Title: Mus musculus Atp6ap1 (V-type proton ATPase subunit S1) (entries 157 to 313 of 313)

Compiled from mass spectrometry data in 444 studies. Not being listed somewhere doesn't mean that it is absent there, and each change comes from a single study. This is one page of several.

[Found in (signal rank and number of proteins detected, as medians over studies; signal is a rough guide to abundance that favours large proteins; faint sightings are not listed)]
* testis: rank 3800 of 8400 (3 studies, 2900 to 5700)
* blood progenitor cells: rank 3800 of 8300 (1 study)
* bEnd.3 cells: rank 3100 of 5300 (2 studies)
* pluripotent stem cells: rank 3600 of 7000 (1 study)
* fibroblasts: rank 3800 of 7900 (1 study)
* circle of Willis: rank 2700 of 4000 (1 study)
* lung adenocarcinoma cells: rank 3300 of 5500 (1 study)
* pericytes: rank 3100 of 5000 (1 study)
* skin fibroblasts: rank 3300 of 5400 (1 study)
* colon: rank 4200 of 8800 (3 studies, 3400 to 4600)
* glomeruli: rank 4400 of 9700 (1 study)
* gastruloids: rank 3200 of 5000 (1 study)
* spleen B cells: rank 3500 of 5900 (2 studies, 3400 to 3500)
* C2C12 cells: rank 3900 of 7200 (1 study)
* epididymal white adipose tissue: rank 3700 of 6700 (2 studies, 3400 to 4000)
* head: rank 3500 of 5800 (1 study)
* B16-F10 cells: rank 4000 of 7400 (1 study)
* kidney glomerulus: rank 4400 of 8800 (1 study)
* tenocytes: rank 3700 of 6200 (1 study)
* activated CD4+ T cells: rank 3300 of 4800 (1 study)
* T cells: rank 3900 of 6800 (2 studies, 3700 to 4200)
* kidney tubules: rank 3900 of 6600 (1 study)
* embryo head: rank 4100 of 7400 (1 study)
* spinal cord stem cell cultures: rank 3400 of 4900 (1 study)
* astrocytes: rank 4000 of 6800 (2 studies, 3000 to 5000)
* Ba/F3 cells: rank 3600 of 5300 (2 studies, 3200 to 4000)
* MH22a cells: rank 4000 of 6300 (1 study)
* spermatogonia: rank 4300 of 7300 (1 study)
* cytotoxic T cells: rank 4200 of 6800 (3 studies, 4200 to 4300)
* MutuDC cells: rank 4200 of 6400 (1 study)
* CD4+ T cells: rank 4500 of 7400 (3 studies, 4400 to 5100)
* cortical astrocytes: rank 4300 of 6500 (1 study)
* Th17 cells: rank 4100 of 6000 (1 study)
* neural progenitor cells: rank 4300 of 6300 (1 study)
* lymph node T cells: rank 4500 of 7000 (1 study)
* sciatic nerve: rank 4600 of 7000 (3 studies, 290 to 4900)
* thymus: rank 4900 of 7900 (2 studies, 4900 to 5000)
* posterior presomitic mesoderm: rank 4900 of 7800 (1 study)
* ML-1 cells: rank 4800 of 7100 (1 study)
* anterior presomitic mesoderm: rank 5000 of 7800 (1 study)
* somites: rank 5100 of 7800 (1 study)

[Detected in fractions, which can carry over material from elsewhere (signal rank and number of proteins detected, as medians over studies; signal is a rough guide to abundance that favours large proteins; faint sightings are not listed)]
* cancer-associated fibroblasts, culture medium: rank 120 of 3400 (1 study)
* 8661 pancreatic cancer cells, culture medium: rank 110 of 2600 (1 study)
* MC38 cells, culture medium: rank 100 of 1800 (1 study)
* reprogrammed hepatocytes, culture medium: rank 100 of 1700 (1 study)
* embryonic fibroblasts, culture medium: rank 120 of 2200 (2 studies, 41 to 210)
* pancreatic cancer cells, culture medium: rank 180 of 2800 (1 study)
* 9091 pancreatic cancer cells, culture medium: rank 200 of 2700 (1 study)
* hippocampus, synaptosomes: rank 290 of 5600 (2 studies, 210 to 370)
* cerebral cortex, synaptosomes: rank 350 of 8100 (1 study)
* Tm1 cells, culture medium: rank 130 of 940 (1 study)
* brain, extracellular vesicles: rank 190 of 1700 (4 studies, 160 to 560)
* hippocampus, P2 membrane fraction: rank 280 of 2900 (1 study)
* astrocytes, culture medium: rank 350 of 3400 (1 study)
* Melan-a cells, culture medium: rank 180 of 850 (1 study)
* hippocampus, cytosol: rank 540 of 7800 (1 study)
* RAW264.7 cells, culture medium: rank 160 of 680 (1 study)
* cerebral cortex, cytosol: rank 650 of 8200 (1 study)
* GT1-7 cells, light organelle pellet: rank 450 of 3500 (1 study)
* brain endothelial cells, culture medium: rank 370 of 2000 (1 study)
* striatum, extracellular vesicles: rank 240 of 790 (1 study)
* primary hepatocytes, culture medium: rank 450 of 2900 (1 study)
* GT1-7 cells, mitochondria: rank 520 of 3400 (1 study)
* striatum synaptosomes, synaptosomes: rank 460 of 2500 (1 study)
* cortical neurons, membranes: rank 460 of 1900 (1 study)
* hepatic stellate cells, membranes: rank 670 of 3900 (1 study)
* bone marrow, membranes: rank 1000 of 8500 (1 study)
* kidney, nuclear extract: rank 950 of 7200 (1 study)
* RAW264.7 cells, phagosomes: rank 630 of 2800 (1 study)
* retina, membranes: rank 830 of 4200 (1 study)
* striatum, synaptic membranes: rank 630 of 2400 (1 study)
* cortical cultures, culture medium: rank 650 of 2500 (1 study)
* striatum, synaptosomes: rank 1200 of 7800 (1 study)
* J774 macrophages, light membranes: rank 750 of 3100 (1 study)
* mesothelial cells, membranes: rank 1100 of 6000 (1 study)
* lung, extracellular vesicles: rank 740 of 2600 (1 study)
* small intestinal epithelial cells, membranes: rank 1400 of 6400 (1 study)
* cortical neuron soma, soma: rank 1600 of 5800 (1 study)
* lung, nuclear extract: rank 2100 of 7400 (1 study)

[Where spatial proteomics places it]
* endoplasmic reticulum and golgi apparatus: E14TG2a cells
* endoplasmic reticulum: cortical neurons

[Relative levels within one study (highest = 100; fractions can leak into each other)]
* brain 100, kidney 50, liver 33
* kidney 100, lung 55, spleen 33, thymus 19
* 4-cell embryo 100, late 2-cell embryo 96, MII oocytes 89, late 1-cell embryo 79, down to blastocyst 36
* cultured microglia 100, BV-2 cells 58, microglia 25
* brain 100, kidney 42, liver 27
* brain 100, kidney 18, stomach 18, bone marrow 17, down to skeletal muscle 7
* dorsal spinal cord 100, paw skin 27, dorsal root ganglion 23, sciatic nerve 5
* fractions of 4T1 cells: motile vesicles 100, 2800 g pellet 54, blebbisomes 40, large extracellular vesicles 21, down to small extracellular vesicles 12

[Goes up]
* low-quality vs standard-quality feeder layer, medium at 16 h — conditioned medium of lethally irradiated mouse 3T3-J2 fibroblast feeder cells — 3.3× (n=3)
* Compound 27 Elovl1 inhibitor (5 days) vs vehicle — cytoplasmic fraction of bone marrow cells from INR leukemic mice co-cultured with bone marrow endothelial cells — 2× (n=3)
* insulin (10 nM, 6 h) vs untreated — conditioned serum-free medium of differentiated C2C12 myotubes — 2.5× (n=5)
* CD3/CD28 activation for 24 h vs non-stimulated, empty vector — primary CD4+ T cells from mice transduced with an empty vector — 2.3× (n=4)
* CD3/CD28 activation for 48 h vs non-stimulated, empty vector — primary CD4+ T cells from mice transduced with an empty vector — 2.5× (n=4)
* CYLD-deficient vs wild-type, day 3 of reprogramming — mouse embryonic fibroblasts and early iPSC colonies during reprogramming with Yamanaka factors — 1.9× (n=3)
* CYLD-deficient vs wild-type, day 4 of reprogramming — mouse embryonic fibroblasts and early iPSC colonies during reprogramming with Yamanaka factors — 1.9× (n=3)
* 2iL to serum/LIF for 1 day vs 2iL — mouse E14Tg2a embryonic stem cells — 1.5× (n=3)
* 2i + LIF medium vs serum + LIF medium — 46C mouse embryonic stem cells — 1.8× (n=2)
* day 4 neutrophils vs day 0 progenitors, control cells — neutrophils differentiated from mouse Hoxb8 cells for 4 days vs mouse Hoxb8 cell-derived progenitors, before differentiation — 1.7× (n=3)
* advanced NASH (fibrotic) vs normal — liver of mice — 1.6× (n=8)
* HCC recurrence vs no recurrence — distant normal liver tissue of mice with hepatocellular carcinoma — 2.4× (n=7)
* IgE and IL-4 vs untreated — cultured primary mouse mast cells — 1.8× (n=4)
* IL-4 and IL-33 vs untreated — cultured primary mouse mast cells — 1.9× (n=4)
* IgE, IL-4 and IL-33 vs untreated — cultured primary mouse mast cells — 2.2× (n=4)
* osmotic stress (sucrose 450 mosm/L, 24 h) vs control medium, both mock transfected — mouse embryonic fibroblast (MEF) cells — 4.8× (n=5)
* osmotic stress (sucrose 450 mosm/L, 24 h) vs control medium, both Bpgm knockdown — mouse embryonic fibroblast (MEF) cells — 4.4× (n=5)
* APP NL-G-F knock-in vs wild type, 6 months old — CD11b-positive microglia isolated from cerebrum of mice — 1.6× (n=3)
* APP NL-G-F knock-in vs wild type, 12 months old — CD11b-positive microglia isolated from cerebrum of mice — 2.1× (n=3)
* bafilomycin A1 vs mock — MutuDC dendritic cell line from mouse — 2.4× (n=3)
* beta-cell Vps41 knockout vs floxed control — pancreatic islets of female mice — 1.9× (n=3)
* RANKL vs no RANKL, both with M-CSF and arginine — preosteoclasts derived from mouse bone marrow cells cultured with M-CSF — 1.8× (n=4)
* 24 h 2D culture of primary hepatocytes vs whole liver — primary hepatocytes isolated from liver of adult male C57BL/6NTac mice and 2D-cultured vs liver of adult male C57BL/6NTac mice — 2.6× (n=8)
* hormone pellet (8 weeks) vs untreated — prostate tissue of mice — 4.2× (n=7)
* IFN-γ activation vs resting — phagosomes isolated from RAW264.7 mouse macrophages — 2.1× (n=3)
* chronic hypoxia vs standard chow diet (normoxia) — right ventricle of adult mice — 1.6× (n=4)
* zygotene vs leptotene spermatocytes — sorted male germ cells from mouse testis — 2.4× (n=3)
* female vs male, in aged mice — tear fluid of C57BL/6 mice — 1.5× (n=9)

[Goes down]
* trametinib plus nintedanib (3 days) vs untreated — secreted proteins in concentrated culture supernatant of mouse 9091 pancreatic cancer cells — 4.4× (n=3)
* trametinib plus nintedanib (7 days) vs untreated — secreted proteins in concentrated culture supernatant of mouse 9091 pancreatic cancer cells — 3.9× (n=3)
* day 17 vs day 15 — amniotic fluid of mouse fetuses — 8.1× (n=3)
* day 17 vs day 11 — amniotic fluid of mouse fetuses — 14× (n=3)
* quizartinib (24 h) vs untreated — mouse Ba/F3 cells expressing FLT3-ITD with the insertion in the juxtamembrane domain — 1.9× (n=4)
* blastocyst vs full-grown oocyte — blastocysts from C57BL/6J female x PWK/PhJ male mice, cultured in vitro from 8-cell embryos vs full-grown oocytes of C57BL/6J female mice — 3.1× (n=2)
* APP transgenic vs wild type, both vehicle-treated — cortical membrane fraction of female B6C3F1/J mice, reconstituted in peptidiscs — 1.8× (n=3)
* Adam15 knockout vs wild type — serum-free conditioned medium of mouse CT26 colon carcinoma cells — 1.3× (n=3)
* ZNG1 mutant vs wild type, both with Beng50 — cultured mouse cells with mutant ZNG1 vs cultured mouse cells with wild-type ZNG1 — 1.7× (n=4)
* Usp30 knockout vs wild type, both restimulated with anti-CD3 for 4.5 h plus cycloheximide — in vitro activated cytotoxic T lymphocytes from mouse, maintained in IL-2 — 3.8× (n=4)
* cycloheximide vs none, during 4.5 h anti-CD3 restimulation, wild type — in vitro activated cytotoxic T lymphocytes from mouse, maintained in IL-2 — 2.3× (n=4)
* cycloheximide vs none, during 4.5 h anti-CD3 restimulation, Usp30 knockout — in vitro activated cytotoxic T lymphocytes from mouse, maintained in IL-2 — 8.5× (n=4)
* 200 nM halofuginone (5 h) vs untreated, in eIF2α S/S cells — mouse embryonic fibroblasts with wild-type eIF2α (S/S) — 1.4× (n=2)
* 24 h of epiblast-like cell induction vs untreated — mouse embryonic stem cells (E14TG2a) differentiated towards epiblast-like cells — 1.8× (n=4)
* 48 h of epiblast-like cell induction vs untreated — mouse embryonic stem cells (E14TG2a) differentiated towards epiblast-like cells — 2.8× (n=4)
* 72 h of epiblast-like cell induction vs untreated — mouse embryonic stem cells (E14TG2a) differentiated towards epiblast-like cells — 2.9× (n=4)
* XO vs XX wild type — female 1.8 XX mouse embryonic stem cells — 2.6× (n=6)
* epiblast-like cells (48 h differentiation) vs naive embryonic stem cells, both wild type — epiblast-like cells differentiated for 48 h from mouse J1 embryonic stem cells vs naive mouse J1 embryonic stem cells cultured in 2i/LIF — 2.4× (n=3)
* Ndufs4 knockout vs non-targeting control — allograft tumors of mouse melanoma cells grown in C57BL/6 mice — 1.9× (n=4)
* 4F mini-oocytes (day 21) vs in vivo fully grown oocytes — oocyte-like cells (mini-oocytes) induced in culture from mouse embryonic stem cells vs fully grown oocytes collected from ovaries of mice — 3.9× (n=3)
* 8F mini-oocytes (day 21) vs in vivo fully grown oocytes — oocyte-like cells (mini-oocytes) induced in culture from mouse embryonic stem cells vs fully grown oocytes collected from ovaries of mice — 2.7× (n=3)
* repeated LPS stimulation (LPS-tolerant) vs untreated — serum-free culture medium (secretome) of mouse RAW264.7 macrophages — 3.1× (n=4)
* repeated LPS stimulation (LPS-tolerant) vs single LPS stimulation — serum-free culture medium (secretome) of mouse RAW264.7 macrophages — 2.9× (n=4)

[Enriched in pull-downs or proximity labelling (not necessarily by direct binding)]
* light irradiation (100 mA) vs no light — biotin-labeled proteins enriched from mouse cerebellum after in vivo photo-proximity labeling with GRID2 nanobody Nb381-DBF and labeling reagent 2 — quantified only in light 100 mA (n=2)
* HDAC1-FLAG pull-down vs control pull-down — anti-FLAG pull-downs from mouse embryonic fibroblasts — 3.6× (n=4)
* TurboID pull-down vs general negative control — TurboID streptavidin pull-downs from mouse embryonic fibroblast cells — 2.5× (n=5)
* LysoTag (L+) lysosome IP vs control (L-) IP — lysosome immunoprecipitates from liver of adult mice — 52× (n=3)

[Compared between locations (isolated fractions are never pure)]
* MoVes vs small EVs — extracellular vesicles from mouse 4T1 breast cancer cells — 9.3× higher (n=3)
* MoVes vs large EVs — extracellular vesicles from mouse 4T1 breast cancer cells — 4.1× higher (n=3)
* dorsal spinal cord vs dorsal root ganglia — Mus musculus — 4.4× higher (n=6)
* kidney vs brain — Mus musculus — 2× lower (n=2)
* kidney vs brain — Mus musculus — 2.4× lower (n=2)
* kidney vs liver, ZT4 — Mus musculus nuclear extract — 4.1× higher (n=3)
* kidney vs liver, ZT7 — Mus musculus nuclear extract — 6.2× higher (n=3)
* kidney vs liver, ZT10 — Mus musculus nuclear extract — 3× higher (n=3)
* liver vs brain — Mus musculus — 3× lower (n=2)
* liver vs brain — Mus musculus — 3.8× lower (n=2)
* lung vs kidney — Mus musculus — 1.9× lower (n=3)
* lung vs liver, ZT7 — Mus musculus nuclear extract — 4.7× higher (n=3)
* pDC vs cDC1 — Mus musculus — 2.6× higher (n=4)